Cricetulus griseus I79_024686 Carnosine N-methyltransferase [G3ILC2]

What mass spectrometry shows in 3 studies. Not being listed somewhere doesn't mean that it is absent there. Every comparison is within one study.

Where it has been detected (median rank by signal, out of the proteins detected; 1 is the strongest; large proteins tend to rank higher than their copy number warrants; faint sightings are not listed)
* CHO-K1 cells: #2200 of 5000 (2 studies, 1900 to 2500)
* CHO-K1GS cells: #2800 of 4700 (1 study)

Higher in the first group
* concentrated feed (hyperosmolality) vs control medium addition, day 8 — CHO DP-12 cells in fed-batch suspension culture, day 8 — 1.7× (n=4)